PF3D7_1147300 (Uncharacterized protein) in Plasmodium falciparum [Q8IHP7]

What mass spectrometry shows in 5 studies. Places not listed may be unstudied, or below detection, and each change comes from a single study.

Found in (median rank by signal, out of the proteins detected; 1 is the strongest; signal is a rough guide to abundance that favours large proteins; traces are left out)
• gametocytes	#700 of 4300 (1 study)
• cultured cells	#1400 of 3800 (2 studies, 1300 to 1400)
• asexual blood stage (Plasmodium falciparum with Homo sapiens)	#1800 of 5900 (1 study)

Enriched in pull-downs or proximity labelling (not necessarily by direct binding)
• streptavidin pull-downs from asynchronous blood-stage Plasmodium falciparum parasites with endogenously tagged AP4 mu subunit and N-terminally fused miniTurbo; rapalog vs no rapalog (N-terminal miniTurbo): 3.3x (n=2)
• streptavidin pull-downs from schizont-stage Plasmodium falciparum NF54 parasites cultured in human erythrocytes; PfSAMS-GFP-BirA pull-down vs wild-type NF54 control pull-down: quantified only in PfSAMS BioID (n=3)